Amidophosphoribosyltransferase (ad-7), Neurospora crassa [F5HFP2]

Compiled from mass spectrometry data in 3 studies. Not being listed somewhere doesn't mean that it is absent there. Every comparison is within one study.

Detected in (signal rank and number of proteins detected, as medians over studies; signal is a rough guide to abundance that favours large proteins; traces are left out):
cultured cells: rank 870 of 3200 (2 studies, 780 to 950)
mycelium: rank 1100 of 3600 (1 study)
conidia: rank 1100 of 3600 (1 study)